**Clostridioides difficile rplI (Large ribosomal subunit protein bL9)**

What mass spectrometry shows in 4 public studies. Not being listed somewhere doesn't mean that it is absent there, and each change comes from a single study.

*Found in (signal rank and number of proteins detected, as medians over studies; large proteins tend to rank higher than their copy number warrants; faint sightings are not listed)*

- cultured cells — rank 140 of 1600 (3 studies, 140 to 590)
- cultured cells (Clostridioides difficile with Agathobacter rectalis) — rank 400 of 1700 (1 study)
- spores — rank 500 of 1100 (1 study)

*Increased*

- Clostridioides difficile 630 grown anaerobically in mGAM medium; co-culture with Agathobacter rectalis vs mono-culture: 1.6x (n=4)